Nucleotides and related metabolites in gastrocnemius muscle of sedentary adult female F344 rats

Gastrocnemius muscle was taken from six-month-old female Fischer 344 rats that served as sedentary controls in an eight-week treadmill endurance training study. These controls spent 15 minutes a day, five days a week, on a stationary treadmill so that their handling matched the trained animals. The powdered tissue was analysed with a targeted panel covering nucleotides, nucleotide sugars, redox cofactors and purine intermediates.

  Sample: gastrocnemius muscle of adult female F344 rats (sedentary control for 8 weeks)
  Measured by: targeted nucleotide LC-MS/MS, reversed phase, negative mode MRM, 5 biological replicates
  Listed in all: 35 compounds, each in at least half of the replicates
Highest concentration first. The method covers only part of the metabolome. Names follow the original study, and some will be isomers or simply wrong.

  ATP
  ADP
  NAD+
  UTP
  GTP
  CTP
  Adenine
  AMP
  IMP
  UDP-galactose
  NADP+
  GDP
  ADP-ribose
  GDP-mannose
  NADH
  NMN
  UDP
  UMP
  GMP
  CDP
  Guanosine
  5'-Methylthioadenosine
  dATP
  dCTP
  S-Adenosylhomocysteine
  dTTP
  NADPH
  Hypoxanthine
  PRPP
  Guanine
  S-AMP
  XMP
  CMP
  ZMP
  AICAR

ATP far exceeds ADP and AMP, as expected for resting skeletal muscle with a high energy charge. The oxidized cofactors NAD+ and NADP+ greatly exceed NADH and NADPH. Reduced pyridine nucleotides are labile during extraction, so their levels may be underestimated.